Bone morphogenetic protein 6 (Bmp6), Mus musculus

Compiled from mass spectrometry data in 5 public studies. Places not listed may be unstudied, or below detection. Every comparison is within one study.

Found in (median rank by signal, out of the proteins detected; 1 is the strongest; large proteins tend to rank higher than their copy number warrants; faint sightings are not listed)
- cerebrospinal fluid  no. 1100 of 2200 (3 studies, 750 to 1900)
- podocytes  no. 4900 of 7400 (1 study)

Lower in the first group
- medium conditioned for 24 h by gonadal white adipose tissue adipocytes from high-fat-diet-fed mice; medium from Atg7 knockout adipocytes vs medium from wild type adipocytes, both on high-fat diet: 2.2× (n=4)